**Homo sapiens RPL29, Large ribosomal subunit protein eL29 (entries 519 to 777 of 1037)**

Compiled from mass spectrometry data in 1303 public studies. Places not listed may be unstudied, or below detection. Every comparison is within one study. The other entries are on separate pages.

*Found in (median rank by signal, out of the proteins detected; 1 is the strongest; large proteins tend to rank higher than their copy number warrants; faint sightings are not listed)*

NCI-H838 cells — no. 840 of 3100 (1 study)
HepaRG cells — no. 710 of 2200 (3 studies, 640 to 1000)
bone marrow mesenchymal stem cells — no. 960 of 4000 (3 studies, 94 to 2500)
skin — no. 890 of 3400 (6 studies, 400 to 2400)
BeWo b30 cells — no. 970 of 4000 (1 study)
embryo — no. 530 of 1200 (1 study)
fibroblasts — no. 1000 of 4700 (5 studies, 320 to 2000)
urothelial cells — no. 1300 of 7500 (1 study)
Calu-3 cells (Homo sapiens with Severe acute respiratory syndrome coronavirus 2) — no. 1300 of 7400 (4 studies, 58 to 2300)
gastric tumor tissue immune cells — no. 620 of 1600 (1 study)
pancreatic neuroendocrine neoplasm — no. 1300 of 7000 (1 study)
iPSC-derived astrocytes (Homo sapiens with JC polyomavirus) — no. 1300 of 7600 (1 study)
temporal lobe — no. 950 of 3800 (1 study)
Caco-2 cells (Homo sapiens with Severe acute respiratory syndrome coronavirus 2) — no. 1100 of 5100 (4 studies, 410 to 1600)
myocardium — no. 830 of 2800 (1 study)
epidermal keratinocytes — no. 850 of 2900 (3 studies, 250 to 1000)
NUGC-4 cells — no. 750 of 2300 (1 study)
intestinal epithelial cell monolayers — no. 1200 of 5500 (1 study)
pancreatic stroma — no. 700 of 2000 (1 study)
iPSC-derived macrophages — no. 1100 of 4500 (4 studies, 620 to 2300)
trophoblast stem cells — no. 1100 of 5200 (2 studies, 280 to 2000)
glioblastoma primary cells — no. 890 of 3200 (1 study)
CA1 region of hippocampus — no. 1200 of 5300 (1 study)
T-ALL cells — no. 1400 of 7500 (1 study)
tumor interstitial fluid — no. 750 of 2200 (1 study)
MKN45 cells — no. 780 of 2400 (1 study)
saliva — no. 550 of 1200 (1 study)
epithelium overlying fibroblastic foci — no. 800 of 2500 (1 study)
urothelial cells (Homo sapiens with BK polyomavirus) — no. 1400 of 7500 (1 study)
DKFZ-BT66 cells — no. 1200 of 5700 (1 study)
memory T cells — no. 1200 of 5500 (1 study)
small intestine epithelium — no. 480 of 890 (1 study)
THP-1 macrophages (Homo sapiens with Vaccinia virus) — no. 1400 of 7200 (1 study)
MDA-MB-468 cells — no. 1200 of 5400 (4 studies, 530 to 2100)
AC16 cells (Homo sapiens with Severe acute respiratory syndrome coronavirus 2) — no. 1100 of 4400 (1 study)
brainstem — no. 1000 of 4000 (1 study)
cortical organoids — no. 1200 of 4900 (3 studies, 900 to 1200)
breast cell lines — no. 810 of 2300 (1 study)
HK-2 cells (Homo sapiens with Severe acute respiratory syndrome coronavirus 2) — no. 1100 of 4300 (1 study)
HGEK-16 gingival keratinocytes (Homo sapiens with Aggregatibacter actinomycetemcomitans) — no. 960 of 3300 (1 study)
C-33 A cells — no. 620 of 1400 (1 study)
glomeruli — no. 670 of 1600 (3 studies, 470 to 890)
foreskin fibroblasts — no. 1200 of 5100 (2 studies, 730 to 1700)
OE33 cells — no. 1100 of 4600 (2 studies, 540 to 1700)
parietal cortex — no. 1000 of 3700 (1 study)
high-grade glioma — no. 1000 of 3500 (2 studies, 980 to 1000)
hepatocyte spheroids — no. 970 of 3200 (3 studies, 240 to 1000)
HepAD38 cells — no. 1100 of 4400 (1 study)
cardiac organoids — no. 1200 of 5000 (2 studies, 220 to 2200)
MOLT-4 cells — no. 1300 of 5600 (2 studies, 900 to 1700)
left atrium — no. 1300 of 5300 (1 study)
cultured adipocytes — no. 1400 of 6000 (1 study)
MDA-MB-415 cells — no. 1100 of 4000 (1 study)
heart — no. 1100 of 3500 (4 studies, 660 to 1100)
pancreatic tumor — no. 1600 of 7600 (3 studies, 800 to 2900)
AsPC-1 cells — no. 1100 of 4000 (3 studies, 710 to 1300)
coronary artery smooth muscle cells — no. 1100 of 3600 (2 studies, 1000 to 1100)
GP2d cells — no. 1400 of 6200 (1 study)
bronchoalveolar lavage fluid — no. 1000 of 3300 (2 studies, 990 to 1100)
HPNE cells — no. 1300 of 4900 (1 study)
fibroblastic foci — no. 950 of 2700 (1 study)
renal proximal tubular epithelial cells — no. 1600 of 7500 (1 study)
endometrial stromal cells — no. 650 of 1300 (1 study)
umbilical cord blood — no. 860 of 2200 (1 study)
peripheral blood leukocytes — no. 1200 of 4100 (1 study)
renal proximal tubular epithelial cells (Homo sapiens with BK polyomavirus) — no. 1600 of 7500 (1 study)
KARPAS-45 cells — no. 1100 of 3400 (1 study)
HFFF-TERT fibroblasts (Homo sapiens with Human betaherpesvirus 5) — no. 1600 of 7000 (2 studies, 1300 to 1800)
cerebral cortex — no. 1200 of 4200 (4 studies, 640 to 2300)
iPSC-derived cardioids — no. 1300 of 4600 (1 study)
urinary bladder — no. 1000 of 3100 (2 studies, 760 to 1300)
liver spheroids — no. 1100 of 3700 (2 studies, 960 to 1300)
GSC456 glioblastoma stem cells — no. 1600 of 7000 (1 study)
brown adipocytes — no. 1000 of 3100 (1 study)
KBM-7 cells — no. 1700 of 7500 (1 study)
ALL-SIL cells — no. 1100 of 3300 (1 study)
brain microvascular endothelial cells — no. 1300 of 4900 (5 studies, 290 to 1500)
skeletal muscle — no. 1100 of 3100 (8 studies, middle half 710 to 1400)
mature scar — no. 720 of 1400 (1 study)
iPSC-derived neuronal cells — no. 1700 of 7600 (1 study)
uterine fluid — no. 950 of 2400 (1 study)
LNCaP-abl cells — no. 840 of 1900 (1 study)
3D intestinal model (Homo sapiens with Entamoeba histolytica) — no. 690 of 1200 (1 study)
small airway — no. 1000 of 2600 (1 study)
cartilage chondrocytes — no. 1100 of 3100 (1 study)
lung alveoli — no. 810 of 1700 (1 study)
bone marrow reticulocytes — no. 830 of 1700 (1 study)
RH36 cells — no. 1300 of 4300 (1 study)
endometrial organoids — no. 640 of 1100 (1 study)
bone marrow leukemic blasts — no. 920 of 2200 (1 study)
peripheral blood AML blasts — no. 1500 of 5500 (1 study)
patient-derived tumoroids — no. 1600 of 6600 (1 study)
retina — no. 1300 of 4100 (2 studies, 950 to 1600)
A549 cells (Homo sapiens with Human adenovirus C serotype 5) — no. 1500 of 5600 (1 study)
HFE145 cells — no. 990 of 2400 (1 study)
bone marrow plasma cells — no. 1400 of 4900 (2 studies, 500 to 2300)
hepatic progenitor cells — no. 1200 of 3400 (1 study)
seminal vesicle — no. 870 of 1800 (1 study)
N/TERT-1 keratinocytes — no. 1700 of 6900 (1 study)
macrophages — no. 1300 of 3900 (1 study)
RMG-1 cells — no. 1000 of 2500 (1 study)
exocrine pancreas — no. 1600 of 5800 (2 studies, 280 to 2900)
left ventricle — no. 1600 of 5600 (4 studies, 1300 to 2500)
maternal-fetal contact region — no. 740 of 1200 (1 study)
pancreatic stellate cells — no. 1100 of 2600 (2 studies, 170 to 2000)
MDA-MB-436 cells — no. 870 of 1600 (1 study)
sperm — no. 1400 of 4500 (4 studies, 1100 to 2200)
fibroblasts (Homo sapiens with Murine respirovirus) — no. 1800 of 7300 (1 study)
BPH1 cells — no. 860 of 1600 (1 study)
HPAF-II cells — no. 1300 of 3800 (2 studies, 1200 to 1500)
iPS cells — no. 1300 of 3400 (5 studies, 250 to 1900)
hippocampus — no. 1500 of 4800 (3 studies, 1300 to 2500)
conventional CD4+ T cells — no. 1200 of 3000 (1 study)
right atrium — no. 1600 of 5200 (2 studies, 1300 to 1800)
TEX cells — no. 1800 of 6800 (1 study)
circulating osteoprogenitor cells — no. 1200 of 2900 (1 study)
HSMM-C3 cells — no. 1400 of 4100 (1 study)
gingival crevicular fluid (Homo sapiens with microbial community) — no. 1100 of 2500 (1 study)
mammary epithelial and breast cancer cell lines — no. 1500 of 4300 (1 study)
PANC-1 and stellate cell co-culture — no. 1000 of 2200 (1 study)
cortical neurons — no. 1000 of 2200 (1 study)
chorionic villi — no. 870 of 1500 (1 study)
NALM-6 cells — no. 2000 of 8100 (1 study)
colorectal cancer organoids — no. 1800 of 6300 (2 studies, 940 to 2700)
proximal tubular epithelial cells — no. 1800 of 6400 (1 study)
Purkinje cells — no. 1300 of 3400 (1 study)
perirhinal cortex — no. 1600 of 4900 (1 study)
medulla oblongata — no. 1200 of 2900 (1 study)
muscle-tendon tissue — no. 1300 of 3000 (1 study)
iPSC-derived podocytes — no. 1300 of 3400 (1 study)
gastric tumor stroma — no. 910 of 1500 (1 study)
Capan-2 cells — no. 1400 of 3600 (2 studies, 620 to 2200)
kidney cortex — no. 1300 of 3100 (3 studies, 38 to 2200)
A-498 cells — no. 1700 of 5300 (2 studies, 610 to 2800)
hippocampal graft (Homo sapiens with Mus musculus) — no. 2000 of 7600 (1 study)
Hs 578T cells — no. 1800 of 5800 (1 study)
white matter — no. 1400 of 3600 (3 studies, 970 to 4300)
placental villi (Homo sapiens with Zika virus) — no. 1300 of 3200 (1 study)
coronary artery endothelial cells — no. 1600 of 4800 (2 studies, 220 to 3000)
blood neutrophils — no. 1500 of 4000 (6 studies, 950 to 3400)
RERF-LC-KJ cells — no. 1400 of 3300 (1 study)
Ewing sarcoma xenograft tumors (Homo sapiens with Mus musculus) — no. 1800 of 5600 (1 study)
monocyte-derived dendritic cells — no. 1100 of 2100 (1 study)
sensorimotor cortex — no. 1400 of 3200 (1 study)
BT-20 cells — no. 1900 of 6000 (2 studies, 920 to 2800)
gastric tumor tissue — no. 940 of 1500 (1 study)
OECM-1 cells — no. 2000 of 6700 (1 study)
Huh7 cells (Homo sapiens with SARS coronavirus) — no. 2000 of 6500 (1 study)
iPSC-derived midbrain dopaminergic neurons — no. 2100 of 6800 (2 studies, 290 to 3800)
tear fluid — no. 1300 of 2800 (4 studies, 740 to 1600)
alveoli — no. 940 of 1400 (1 study)
UPMD2 cells — no. 1400 of 3200 (1 study)
SiHa cells — no. 950 of 1400 (1 study)
kidney — no. 1300 of 2700 (2 studies, 820 to 1800)
ABC-1 cells — no. 1500 of 3300 (1 study)
middle temporal gyrus — no. 1500 of 3200 (1 study)
medulloblastoma — no. 2200 of 7700 (2 studies, 320 to 4200)
cancer cell lines — no. 2100 of 6900 (2 studies, 2000 to 2300)
ileum — no. 1500 of 3500 (1 study)
C-28/I2 cells — no. 1600 of 3800 (1 study)
sonicate fluid — no. 1400 of 2700 (1 study)
neutrophils — no. 1400 of 3100 (4 studies, 850 to 2000)
lung airway cells — no. 1000 of 1500 (1 study)
NCI-H1568 cells — no. 2200 of 7200 (1 study)
naive pluripotent stem cells — no. 1800 of 4300 (1 study)
92-1 cells — no. 1500 of 2900 (1 study)
iPSC-derived neural cells — no. 2500 of 8300 (1 study)
substantia nigra — no. 1900 of 4800 (3 studies, 460 to 2900)
pancreatic cancer cell lines — no. 1600 of 3500 (1 study)
mitral valve — no. 1500 of 3000 (1 study)
infrarenal aorta — no. 1400 of 2300 (1 study)
QH cells — no. 1700 of 3500 (1 study)
prefrontal cortex — no. 2600 of 8500 (1 study)
CHLA-266 cells — no. 1500 of 2700 (1 study)
Tig120 fibroblasts — no. 1700 of 3500 (1 study)
testis — no. 1800 of 3900 (2 studies, 970 to 2600)
urine — no. 1400 of 2200 (2 studies, 1300 to 1400)
thrombus — no. 1400 of 2300 (1 study)
pelvis — no. 2200 of 5400 (1 study)
decidua — no. 1300 of 1900 (1 study)
lung microvascular endothelial cells — no. 2000 of 4600 (1 study)
NBL-S cells — no. 1900 of 3900 (1 study)
visceral adipose tissue — no. 1500 of 2500 (1 study)
kidney tubular epithelial cells — no. 3000 of 9200 (1 study)
colon mucosa — no. 1800 of 3300 (1 study)
osteoblasts — no. 2700 of 7100 (1 study)
LS1034 cells — no. 2900 of 7900 (1 study)
NCI-H1650 cells — no. 1900 of 3300 (1 study)
UPMM3 cells — no. 1900 of 3200 (1 study)
CHME3 cells — no. 2100 of 3800 (1 study)
hepatocyte-like cells — no. 2000 of 3300 (1 study)
ARPE-19 cells — no. 2800 of 6600 (2 studies, 2000 to 3600)
iPSC-derived retinal pigment epithelium — no. 3000 of 7600 (1 study)
RC-K8 cells — no. 3100 of 7800 (1 study)
stem cell-derived cerebral organoids — no. 2700 of 5600 (1 study)
dorsolateral prefrontal cortex — no. 1900 of 2800 (1 study)
monocytes (Homo sapiens with Zika virus) — no. 1900 of 2800 (1 study)
osteosarcoma cells — no. 3100 of 7100 (1 study)
bladder cancer cell lines — no. 2500 of 4900 (1 study)
MEL202 R625G-DEG cells — no. 3300 of 7900 (1 study)
cancer-associated fibroblasts — no. 3100 of 6700 (2 studies, 1900 to 4300)
meibomian gland carcinoma cells — no. 2300 of 3800 (1 study)
lymphoblastoid cells — no. 2300 of 3600 (2 studies, 1400 to 3100)
retinal pigment epithelium — no. 3200 of 7100 (1 study)
NCI-H929 cells — no. 3600 of 8500 (1 study)
giant cell tumor of bone cells — no. 3300 of 7000 (1 study)
craniopharyngioma — no. 2900 of 5300 (1 study)
entorhinal cortex — no. 2800 of 4800 (1 study)
JJN-3 cells — no. 3700 of 8400 (1 study)
NLF cells — no. 2400 of 3600 (1 study)
A549-hACE2 cells (Homo sapiens with Severe acute respiratory syndrome coronavirus 2) — no. 3300 of 6700 (1 study)
HFFF-TERT fibroblasts (Homo sapiens with human cytomegalovirus) — no. 3100 of 5800 (1 study)
LM2 cells — no. 3500 of 7400 (1 study)
nasal mucosa — no. 2600 of 4000 (1 study)
A549-hACE2 cells — no. 3400 of 6700 (1 study)
OCI-Ly1 cells — no. 3700 of 7900 (1 study)
CD34+ bone marrow cells — no. 2700 of 4100 (1 study)
urothelial tumor cells — no. 2600 of 3700 (1 study)
vertebra — no. 3200 of 5700 (1 study)
heart left ventricle — no. 3200 of 5500 (3 studies, 660 to 3600)
temporal cortex — no. 3200 of 5300 (1 study)
placenta barrier model — no. 4500 of 7000 (1 study)
IMR-90 cells — no. 4800 of 7500 (1 study)
mesangial cells — no. 4700 of 6800 (1 study)

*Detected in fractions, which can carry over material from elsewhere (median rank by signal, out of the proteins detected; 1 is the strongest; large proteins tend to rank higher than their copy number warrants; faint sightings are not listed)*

Huh7 cells, polysomes — no. 1 of 990 (1 study)
Huh7 cells, polysomes (Homo sapiens with Poliovirus) — no. 3 of 990 (1 study)
Huh7 cells, polysomes (Homo sapiens with Dengue virus) — no. 4 of 880 (1 study)
MDA-MB-231 cells, membranes — no. 35 of 4300 (1 study)
AC16 cells, extracellular vesicles — no. 36 of 2000 (1 study)
foreskin fibroblasts, cytoplasm — no. 67 of 5900 (1 study)
H9 embryonic stem cells, acid extractome — no. 11 of 110 (1 study)
MDA-MB-231 cells, nucleus — no. 72 of 4600 (1 study)
SK-OV-3 cells, extracellular vesicles — no. 37 of 1200 (1 study)
HEK293F cells, sucrose cushion pellet — no. 50 of 2000 (1 study)
UL3 cells, acid-soluble proteins — no. 22 of 340 (1 study)
NGP cells, plasma membrane — no. 98 of 5500 (1 study)
PANC-1 cells, cell surface — no. 54 of 1400 (1 study)
HEK293F cells, microsomes — no. 87 of 3500 (1 study)
umbilical vein endothelial cells, mitochondria (Homo sapiens with Acinetobacter baumannii) — no. 77 of 2600 (1 study)
cardiac progenitor cells, extracellular vesicles — no. 53 of 880 (1 study)
iPSC-derived cardiac fibroblast matrix, decellularized extracellular matrix — no. 140 of 5700 (1 study)
HEK293 cells, polysome fractions 11-20 — no. 89 of 2300 (1 study)
BEAS-2B cells, cytoplasm — no. 120 of 3800 (1 study)
HEK293T cells, extracellular vesicles — no. 93 of 2100 (3 studies, 90 to 820)
coronary artery endothelial cells, nucleus — no. 70 of 1200 (1 study)
Kelly cells, plasma membrane — no. 120 of 3400 (1 study)
mammary epithelial cells, ribosomes — no. 64 of 880 (1 study)
HEK293 cells, Sarkosyl-soluble fraction — no. 120 of 3300 (1 study)
ARPE-19 cells, early endosomes — no. 120 of 2600 (1 study)
NBL-S cells, plasma membrane — no. 170 of 4800 (1 study)
fibroblasts, ribosomes — no. 48 of 380 (1 study)
HEK293F cells, cytoplasm — no. 190 of 5700 (1 study)
induced pluripotent stem cells, mitochondria-enriched membranes — no. 150 of 3300 (1 study)
vascular smooth muscle cells, extracellular vesicles — no. 160 of 3900 (1 study)
MDA-MB-231 cells, cytosol — no. 170 of 4200 (1 study)
BEAS-2B cells, nucleus — no. 160 of 3600 (1 study)
Huh7 cells, polysomes (Homo sapiens with Zika virus) — no. 82 of 960 (1 study)
NLF cells, plasma membrane — no. 180 of 4300 (1 study)
foreskin fibroblasts, nucleus — no. 180 of 4500 (1 study)